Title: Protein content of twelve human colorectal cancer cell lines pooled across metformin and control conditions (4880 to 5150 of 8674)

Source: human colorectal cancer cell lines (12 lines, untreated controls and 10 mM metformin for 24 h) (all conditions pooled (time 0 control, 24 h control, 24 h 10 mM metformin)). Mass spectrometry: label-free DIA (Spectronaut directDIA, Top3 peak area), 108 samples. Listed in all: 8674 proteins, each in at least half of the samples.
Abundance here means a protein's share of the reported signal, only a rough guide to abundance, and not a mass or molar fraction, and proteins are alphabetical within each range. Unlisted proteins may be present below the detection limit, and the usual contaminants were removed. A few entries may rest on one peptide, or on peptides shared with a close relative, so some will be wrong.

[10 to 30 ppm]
  ADAM17 (Disintegrin and metalloproteinase domain-containing protein 17) [P78536]
  ADCY7 (Adenylate cyclase type 7) [P51828]
  AGO1 (Protein argonaute-1) [Q9UL18]
  AKTIP (AKT-interacting protein) [Q9H8T0]
  ANKMY2 (Ankyrin repeat and MYND domain-containing protein 2) [Q8IV38]
  ANO6 (Anoctamin-6) [Q4KMQ2]
  AP1G2 (AP-1 complex subunit gamma-like 2) [O75843]
  APBA1 (Amyloid-beta A4 precursor protein-binding family A member 1) [Q02410]
  AQP11 (Aquaporin-11) [Q8NBQ7]
  ARAF (Serine/threonine-protein kinase A-Raf) [P10398]
  ARHGEF10L (Rho guanine nucleotide exchange factor 10-like protein) [Q9HCE6]
  ARRB2 (Beta-arrestin-2) [P32121]
  ASAP1 (Arf-GAP with SH3 domain, ANK repeat and PH domain-containing protein 1) [Q9ULH1]
  ASDURF (ASNSD1 upstream open reading frame protein) [L0R819]
  ATP8B1 (Phospholipid-transporting ATPase IC) [O43520]
  ATRAID (All-trans retinoic acid-induced differentiation factor) [Q6UW56]
  ATXN7L3B (Ataxin-7-like protein 3B) [Q96GX2]
  BASP1 (Brain acid soluble protein 1) [P80723]
  BIRC2 (Baculoviral IAP repeat-containing protein 2) [Q13490]
  BLOC1S5 (Biogenesis of lysosome-related organelles complex 1 subunit 5) [Q8TDH9]
  BRAT1 (Integrator complex assembly factor BRAT1) [Q6PJG6]
  BSPRY (B box and SPRY domain-containing protein) [Q5W0U4]
  C17orf75 (Protein Njmu-R1) [Q9HAS0]
  C1orf226 (Uncharacterized protein C1orf226) [A1L170]
  C1orf50 (Uncharacterized protein C1orf50) [Q9BV19]
  CA9 (Carbonic anhydrase 9) [Q16790]
  CAMK1 (Calcium/calmodulin-dependent protein kinase type 1) [Q14012]
  CAPN5 (Calpain-5) [O15484]
  CASP7 (Caspase-7) [P55210]
  CC2D1B (Coiled-coil and C2 domain-containing protein 1B) [Q5T0F9]
  CCDC90B (Coiled-coil domain-containing protein 90B, mitochondrial) [Q9GZT6]
  CD74 (HLA class II histocompatibility antigen gamma chain) [P04233]
  CDC23 (Cell division cycle protein 23 homolog) [Q9UJX2]
  CDC42SE2 (CDC42 small effector protein 2) [Q9NRR3]
  CEACAM6 (Cell adhesion molecule CEACAM6) [P40199]
  CENPV (Centromere protein V) [Q7Z7K6]
  CEP55 (Centrosomal protein of 55 kDa) [Q53EZ4]
  CFTR (Cystic fibrosis transmembrane conductance regulator) [P13569]
  CHAC2 (Glutathione-specific gamma-glutamylcyclotransferase 2) [Q8WUX2]
  CHM (Rab proteins geranylgeranyltransferase component A 1) [P24386]
  CHTF18 (Chromosome transmission fidelity protein 18 homolog) [Q8WVB6]
  CIR1 (Corepressor interacting with RBPJ 1) [Q86X95]
  COG1 (Conserved oligomeric Golgi complex subunit 1) [Q8WTW3]
  COL6A1 (Collagen alpha-1(VI) chain) [P12109]
  COQ8B (Atypical kinase COQ8B, mitochondrial) [Q96D53]
  COQ9 (Ubiquinone biosynthesis protein COQ9, mitochondrial) [O75208]
  COX17 (Cytochrome c oxidase copper chaperone) [Q14061]
  CRLF3 (Cytokine receptor-like factor 3) [Q8IUI8]
  CUEDC2 (CUE domain-containing protein 2) [Q9H467]
  CUX2 (Homeobox protein cut-like 2) [O14529]
  CWC25 (Pre-mRNA-splicing factor CWC25 homolog) [Q9NXE8]
  DAB2 (Disabled homolog 2) [P98082]
  DDX49 (Probable ATP-dependent RNA helicase DDX49) [Q9Y6V7]
  DEPTOR (DEP domain-containing mTOR-interacting protein) [Q8TB45]
  DMAC2 (Distal membrane-arm assembly complex protein 2) [Q9NW81]
  DNAJB2 (DnaJ homolog subfamily B member 2) [P25686]
  DPEP1 (Dipeptidase 1) [P16444]
  DPH2 (2-(3-amino-3-carboxypropyl)histidine synthase subunit 2) [Q9BQC3]
  DPH5 (Diphthine methyl ester synthase) [Q9H2P9]
  DPH6 (Diphthine--ammonia ligase) [Q7L8W6]
  DPY19L1 (Protein C-mannosyl-transferase DPY19L1) [Q2PZI1]
  DSN1 (Kinetochore-associated protein DSN1 homolog) [Q9H410]
  DTWD2 (tRNA-uridine aminocarboxypropyltransferase 2) [Q8NBA8]
  E2F4 (Transcription factor E2F4) [Q16254]
  EHBP1L1 (EH domain-binding protein 1-like protein 1) [Q8N3D4]
  ENOSF1 (Mitochondrial enolase superfamily member 1) [Q7L5Y1]
  EPDR1 (Mammalian ependymin-related protein 1) [Q9UM22]
  EPG5 (Ectopic P granules protein 5 homolog) [Q9HCE0]
  EPM2A (Laforin, isoform 9) [B3EWF7]
  ERBB2 (Receptor tyrosine-protein kinase erbB-2) [P04626]
  ERGIC2 (Endoplasmic reticulum-Golgi intermediate compartment protein 2) [Q96RQ1]
  EXOC5 (Exocyst complex component 5) [O00471]
  FAM76B (Protein FAM76B) [Q5HYJ3]
  FARS2 (Phenylalanine--tRNA ligase, mitochondrial) [O95363]
  FBXL8 (F-box/LRR-repeat protein 8) [Q96CD0]
  FMNL2 (Formin-like protein 2) [Q96PY5]
  FOSL1 (Fos-related antigen 1) [P15407]
  FXN (Frataxin, mitochondrial) [Q16595]
  GBP1 (Guanylate-binding protein 1) [P32455]
  GCC1 (GRIP and coiled-coil domain-containing protein 1) [Q96CN9]
  GFM2 (Ribosome-releasing factor 2, mitochondrial) [Q969S9]
  GGA3 (ADP-ribosylation factor-binding protein GGA3) [Q9NZ52]
  GLA (Alpha-galactosidase A) [P06280]
  GLCE (D-glucuronyl C5-epimerase) [O94923]
  GLT8D1 (Glycosyltransferase 8 domain-containing protein 1) [Q68CQ7]
  GOLGA4 (Golgin subfamily A member 4) [Q13439]
  GOLGB1 (Golgin subfamily B member 1) [Q14789]
  GPRC5C (G-protein coupled receptor family C group 5 member C) [Q9NQ84]
  GTF2H4 (General transcription factor IIH subunit 4) [Q92759]
  GTPBP10 (GTP-binding protein 10) [A4D1E9]
  H1-0 (Histone H1.0) [P07305]
  HAUS8 (HAUS augmin-like complex subunit 8) [Q9BT25]
  HAX1 (HCLS1-associated protein X-1) [O00165]
  HID1 (Protein HID1) [Q8IV36]
  HLCS (Biotin--protein ligase) [P50747]
  HMCES (Abasic site processing protein HMCES) [Q96FZ2]
  HMGN5 (High mobility group nucleosome-binding domain-containing protein 5) [P82970]
  HMMR (Hyaluronan mediated motility receptor) [O75330]
  HOOK1 (Protein Hook homolog 1) [Q9UJC3]
  HRAS (GTPase HRas) [P01112]
  HSD17B7 (3-keto-steroid reductase/17-beta-hydroxysteroid dehydrogenase 7) [P56937]
  HSPA12A (Heat shock 70 kDa protein 12A) [O43301]
  IMPACT (Protein IMPACT) [Q9P2X3]
  INTS11 (Integrator complex subunit 11) [Q5TA45]
  INTS12 (Integrator complex subunit 12) [Q96CB8]
  IRS1 (Insulin receptor substrate 1) [P35568]
  ITSN1 (Intersectin-1) [Q15811]
  KCT2 (Keratinocyte-associated transmembrane protein 2) [Q8NC54]
  KCTD12 (BTB/POZ domain-containing protein KCTD12) [Q96CX2]
  KDSR (3-ketodihydrosphingosine reductase) [Q06136]
  KIF13B (Kinesin-like protein KIF13B) [Q9NQT8]
  KIN (DNA/RNA-binding protein KIN17) [O60870]
  KLHL36 (Kelch-like protein 36) [Q8N4N3]
  LGMN (Legumain) [Q99538]
  LGSN (Lengsin) [Q5TDP6]
  LIN54 (Protein lin-54 homolog) [Q6MZP7]
  LIPH (Lipase member H) [Q8WWY8]
  LOXL2 (Lysyl oxidase homolog 2) [Q9Y4K0]
  LSM5 (U6 snRNA-associated Sm-like protein LSm5) [Q9Y4Y9]
  LYRM4 (LYR motif-containing protein 4) [Q9HD34]
  LYZ (Lysozyme C) [P61626]
  MAP1A (Microtubule-associated protein 1A) [P78559]
  MDP1 (Magnesium-dependent phosphatase 1) [Q86V88]
  MED14 (Mediator of RNA polymerase II transcription subunit 14) [O60244]
  MED7 (Mediator of RNA polymerase II transcription subunit 7) [O43513]
  METTL13 (eEF1A lysine and N-terminal methyltransferase) [Q8N6R0]
  MICU1 (Calcium uptake protein 1, mitochondrial) [Q9BPX6]
  MINDY3 (Ubiquitin carboxyl-terminal hydrolase MINDY-3) [Q9H8M7]
  MINPP1 (Multiple inositol polyphosphate phosphatase 1) [Q9UNW1]
  MKRN2 (E3 ubiquitin-protein ligase makorin-2) [Q9H000]
  MLLT1 (Protein ENL) [Q03111]
  MPLKIP (M-phase-specific PLK1-interacting protein) [Q8TAP9]
  MRPL42 (Large ribosomal subunit protein mL42) [Q9Y6G3]
  MSMO1 (Methylsterol monooxygenase 1) [Q15800]
  MST1R (Macrophage-stimulating protein receptor) [Q04912]
  MT-ND3 (NADH-ubiquinone oxidoreductase chain 3) [P03897]
  MT-ND5 (NADH-ubiquinone oxidoreductase chain 5) [P03915]
  MTMR10 (Myotubularin-related protein 10) [Q9NXD2]
  MTO1 (5-taurinomethyluridine-[tRNA] synthase subunit MTO1, mitochondrial) [Q9Y2Z2]
  MYC (Myc proto-oncogene protein) [P01106]
  MYCBP2 (E3 ubiquitin-protein ligase MYCBP2) [O75592]
  MYO1E (Unconventional myosin-Ie) [Q12965]
  MYO9B (Unconventional myosin-IXb) [Q13459]
  NAB1 (NGFI-A-binding protein 1) [Q13506]
  NAGLU (Alpha-N-acetylglucosaminidase) [P54802]
  NCAPG2 (Condensin-2 complex subunit G2) [Q86XI2]
  NDC1 (Nucleoporin NDC1) [Q9BTX1]
  NDUFA5 (NADH dehydrogenase [ubiquinone] 1 alpha subcomplex subunit 5) [Q16718]
  NFIC (Nuclear factor 1 C-type) [P08651]
  NOL4L (Nucleolar protein 4-like) [Q96MY1]
  NOL8 (Nucleolar protein 8) [Q76FK4]
  NOM1 (Nucleolar MIF4G domain-containing protein 1) [Q5C9Z4]
  NOMO3/NOMO2 (BOS complex subunit NOMO3) [P69849]
  NRM (Nurim) [Q8IXM6]
  NSRP1 (Nuclear speckle splicing regulatory protein 1) [Q9H0G5]
  NT5C3B (7-methylguanosine phosphate-specific 5'-nucleotidase) [Q969T7]
  NUP42 (Nucleoporin NUP42) [O15504]
  OXSM (3-oxoacyl-[acyl-carrier-protein] synthase, mitochondrial) [Q9NWU1]
  P3H1 (Prolyl 3-hydroxylase 1) [Q32P28]
  P4HTM (Transmembrane prolyl 4-hydroxylase) [Q9NXG6]
  PALLD (Palladin) [Q8WX93]
  PARG (Poly(ADP-ribose) glycohydrolase) [Q86W56]
  PATJ (InaD-like protein) [Q8NI35]
  PCID2 (PCI domain-containing protein 2) [Q5JVF3]
  PCIF1 (mRNA (2'-O-methyladenosine-N(6)-)-methyltransferase) [Q9H4Z3]
  PDCD7 (Programmed cell death protein 7) [Q8N8D1]
  PDK1 ([Pyruvate dehydrogenase (acetyl-transferring)] kinase isozyme 1, mitochondrial) [Q15118]
  PEX1 (Peroxisomal ATPase PEX1) [O43933]
  PEX16 (Peroxisomal membrane protein PEX16) [Q9Y5Y5]
  PHC2 (Polyhomeotic-like protein 2) [Q8IXK0]
  PHRF1 (PHD and RING finger domain-containing protein 1) [Q9P1Y6]
  PIP4K2A (Phosphatidylinositol 5-phosphate 4-kinase type-2 alpha) [P48426]
  PLCD3 (1-phosphatidylinositol 4,5-bisphosphate phosphodiesterase delta-3) [Q8N3E9]
  PNPLA2 (Patatin-like phospholipase domain-containing protein 2) [Q96AD5]
  POLG2 (DNA polymerase subunit gamma-2) [Q9UHN1]
  POLR2I (DNA-directed RNA polymerase II subunit RPB9) [P36954]
  PPDPF (Pancreatic progenitor cell differentiation and proliferation factor) [Q9H3Y8]
  PPIP5K2 (Inositol hexakisphosphate and diphosphoinositol-pentakisphosphate kinase 2) [O43314]
  PPM1F (Protein phosphatase 1F) [P49593]
  PPM1H (Protein phosphatase 1H) [Q9ULR3]
  PPP1R18 (Phostensin) [Q6NYC8]
  PREPL (Prolyl endopeptidase-like) [Q4J6C6]
  PRORP (Mitochondrial ribonuclease P catalytic subunit) [O15091]
  PSMG4 (Proteasome assembly chaperone 4) [Q5JS54]
  PTCD1 (Pentatricopeptide repeat-containing protein 1, mitochondrial) [O75127]
  RAB11FIP4 (Rab11 family-interacting protein 4) [Q86YS3]
  RABGEF1 (Rab5 GDP/GTP exchange factor) [Q9UJ41]
  RARS2 (Probable arginine--tRNA ligase, mitochondrial) [Q5T160]
  RAVER2 (Ribonucleoprotein PTB-binding 2) [Q9HCJ3]
  RBBP6 (E3 ubiquitin-protein ligase RBBP6) [Q7Z6E9]
  RBM19 (Probable RNA-binding protein 19) [Q9Y4C8]
  REEP6 (Receptor expression-enhancing protein 6) [Q96HR9]
  RHOB (Rho-related GTP-binding protein RhoB) [P62745]
  RIDA (2-iminobutanoate/2-iminopropanoate deaminase) [P52758]
  RLIG1 (RNA ligase 1) [Q8N999]
  RNASEH2A (Ribonuclease H2 subunit A) [O75792]
  RP9 (Retinitis pigmentosa 9 protein) [Q8TA86]
  RPE (Ribulose-phosphate 3-epimerase) [Q96AT9]
  RPS6KA5 (Ribosomal protein S6 kinase alpha-5) [O75582]
  RSBN1L (Lysine-specific demethylase RSBN1L) [Q6PCB5]
  RYBP (RING1 and YY1-binding protein) [Q8N488]
  SAP30 (Histone deacetylase complex subunit SAP30) [O75446]
  SCAF11 (Protein SCAF11) [Q99590]
  SDC4 (Syndecan-4) [P31431]
  SEC62 (Translocation protein SEC62) [Q99442]
  SEPTIN10 (Septin-10) [Q9P0V9]
  SERPING1 (Plasma protease C1 inhibitor) [P05155]
  SLC12A9 (Solute carrier family 12 member 9) [Q9BXP2]
  SLC19A1 (Reduced folate transporter) [P41440]
  SLC39A14 (Metal cation symporter ZIP14) [Q15043]
  SLC45A3 (Solute carrier family 45 member 3) [Q96JT2]
  SLC4A2 (Anion exchange protein 2) [P04920]
  SLC9A6 (Sodium/hydrogen exchanger 6) [Q92581]
  SLMAP (Sarcolemmal membrane-associated protein) [Q14BN4]
  SLU7 (Pre-mRNA-splicing factor SLU7) [O95391]
  SMAD2 (Mothers against decapentaplegic homolog 2) [Q15796]
  SMURF1 (E3 ubiquitin-protein ligase SMURF1) [Q9HCE7]
  SNX30 (Sorting nexin-30) [Q5VWJ9]
  SOWAHC (Ankyrin repeat domain-containing protein SOWAHC) [Q53LP3]
  SOX13 (Transcription factor SOX-13) [Q9UN79]
  SPEN (Msx2-interacting protein) [Q96T58]
  SPPL2A (Signal peptide peptidase-like 2A) [Q8TCT8]
  SRFBP1 (Serum response factor-binding protein 1) [Q8NEF9]
  SRSF8 (Serine/arginine-rich splicing factor 8) [Q9BRL6]
  STAG1 (Cohesin subunit SA-1) [Q8WVM7]
  STK38 (Serine/threonine-protein kinase 38) [Q15208]
  STX10 (Syntaxin-10) [O60499]
  STX12 (Syntaxin-12) [Q86Y82]
  STX16 (Syntaxin-16) [O14662]
  STX5 (Syntaxin-5) [Q13190]
  SUN1 (SUN domain-containing protein 1) [O94901]
  SUN2 (SUN domain-containing protein 2) [Q9UH99]
  SUZ12 (Polycomb protein SUZ12) [Q15022]
  TAF10 (Transcription initiation factor TFIID subunit 10) [Q12962]
  TAF6 (Transcription initiation factor TFIID subunit 6) [P49848]
  TAOK3 (Serine/threonine-protein kinase TAO3) [Q9H2K8]
  TBC1D20 (TBC1 domain family member 20) [Q96BZ9]
  TBC1D24 (TBC1 domain family member 24) [Q9ULP9]
  TBK1 (Serine/threonine-protein kinase TBK1) [Q9UHD2]
  TCF4 (Transcription factor 4) [P15884]
  TERF2 (Telomeric repeat-binding factor 2) [Q15554]
  TIMM10 (Mitochondrial import inner membrane translocase subunit Tim10) [P62072]
  TJAP1 (Tight junction-associated protein 1) [Q5JTD0]
  TMED3 (Transmembrane emp24 domain-containing protein 3) [Q9Y3Q3]
  TMED8 (Protein TMED8) [Q6PL24]
  TMTC3 (Protein O-mannosyl-transferase TMTC3) [Q6ZXV5]
  TRAFD1 (TRAF-type zinc finger domain-containing protein 1) [O14545]
  TRAPPC12 (Trafficking protein particle complex subunit 12) [Q8WVT3]
  TRAPPC2L (Trafficking protein particle complex subunit 2-like protein) [Q9UL33]
  TRAPPC6B (Trafficking protein particle complex subunit 6B) [Q86SZ2]
  TRIM11 (E3 ubiquitin-protein ligase TRIM11) [Q96F44]
  TRIP12 (E3 ubiquitin-protein ligase TRIP12) [Q14669]
  TTC12 (Tetratricopeptide repeat protein 12) [Q9H892]
  TTC19 (Tetratricopeptide repeat protein 19, mitochondrial) [Q6DKK2]
  TYMS (Thymidylate synthase) [P04818]
  UBAC1 (Ubiquitin-associated domain-containing protein 1) [Q9BSL1]
  UBP1 (Upstream-binding protein 1) [Q9NZI7]
  UBQLN2 (Ubiquilin-2) [Q9UHD9]
  UXT (Protein UXT) [Q9UBK9]
  VAT1L (Synaptic vesicle membrane protein VAT-1 homolog-like) [Q9HCJ6]
  VIPAS39 (Spermatogenesis-defective protein 39 homolog) [Q9H9C1]
  WNK1 (Serine/threonine-protein kinase WNK1) [Q9H4A3]
  XIAP (E3 ubiquitin-protein ligase XIAP) [P98170]
  YAF2 (YY1-associated factor 2) [Q8IY57]
  YEATS4 (YEATS domain-containing protein 4) [O95619]
  YIF1B (Protein YIF1B) [Q5BJH7]
  ZDHHC13 (Palmitoyltransferase ZDHHC13) [Q8IUH4]
  ZFYVE16 (Zinc finger FYVE domain-containing protein 16) [Q7Z3T8]
  ZFYVE21 (Zinc finger FYVE domain-containing protein 21) [Q9BQ24]
  ZNF346 (Zinc finger protein 346) [Q9UL40]
  ZNHIT6 (Box C/D snoRNA protein 1) [Q9NWK9]